== GID complex subunit 9 (FYV10) in Saccharomyces cerevisiae ==

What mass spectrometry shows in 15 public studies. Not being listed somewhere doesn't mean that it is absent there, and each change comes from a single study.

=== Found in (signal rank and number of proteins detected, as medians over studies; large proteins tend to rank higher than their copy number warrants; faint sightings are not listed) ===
  meiotic cells — no. 870 of 2600 (1 study)
  cultured cells — no. 2400 of 3900 (5 studies, 1500 to 3300)

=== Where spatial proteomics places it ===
  nucleus — yeast cells

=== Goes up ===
  wild-type Saccharomyces cerevisiae cells grown in SCD medium; tunicamycin (4 h) vs untreated: 9.2-fold (n=4)
  wild-type Saccharomyces cerevisiae cells grown in SCD medium; rpn4 deletion vs wild type, both untreated: 2.1-fold (n=4)
  wild-type Saccharomyces cerevisiae cells grown in SCD medium; tunicamycin (4 h) vs untreated, in rpn4 deletion cells: 3.3-fold (n=4)
  Saccharomyces cerevisiae BY4741 cells; 2 h glycerol at 37°C vs glucose, wild type: 2.3-fold (n=4)
  whole-cell homogenate of Saccharomyces cerevisiae (strain SSY122) cells grown in SCD medium; 8 mM DTT (2 h) vs untreated: 2.2-fold (n=3)
  Saccharomyces cerevisiae cells; ethanol vs glucose as carbon source, wild type: 2-fold (n=4)
  whole-cell lysates of W303 yeast expressing V5-Pdr3; PSD1 overexpression import stress vs no stress: 1.5-fold (n=3)

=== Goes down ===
  Saccharomyces cerevisiae cells; 2 h recovery vs YPE growth, wild type: 1.6-fold (n=3)

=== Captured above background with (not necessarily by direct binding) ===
  anti-HA pull-downs from Saccharomyces cerevisiae cell lysates; HA-PUB1 WT pull-down vs background control pull-down: 4-fold (n=5)
  anti-GFP pull-downs from Saccharomyces cerevisiae cells grown in galactose medium; Hsp78-GFP pull-down vs control pull-down: quantified only in WT Hsp78-GFP (n=4)
  anti-HA pull-downs from Saccharomyces cerevisiae cells grown on ethanol; HA-Gid11 pull-down vs untagged control, cells grown on ethanol: quantified only in HA-Gid11 (n=4)
  anti-HA pull-downs from Saccharomyces cerevisiae cells grown on glucose; HA-Gid1 pull-down vs untagged control, cells grown on glucose: quantified only in Gid1 glucose (n=4)
  anti-HA pull-downs from Saccharomyces cerevisiae cells grown on glucose; HA-Gid7 pull-down vs untagged control, cells grown on glucose: quantified only in Gid7 glucose (n=4)
  anti-HA pull-downs from Saccharomyces cerevisiae cells grown on ethanol; HA-Gid1 pull-down vs untagged control, cells grown on ethanol: quantified only in Gid1 ethanol (n=4)
  anti-HA pull-downs from Saccharomyces cerevisiae cells grown on ethanol; HA-Gid7 pull-down vs untagged control, cells grown on ethanol: quantified only in Gid7 ethanol (n=4)

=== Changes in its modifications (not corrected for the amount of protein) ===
  S399 phosphorylation (P40492): Saccharomyces cerevisiae BY4741 cells; starvation vs exponential growth: 4.3-fold higher (n=2)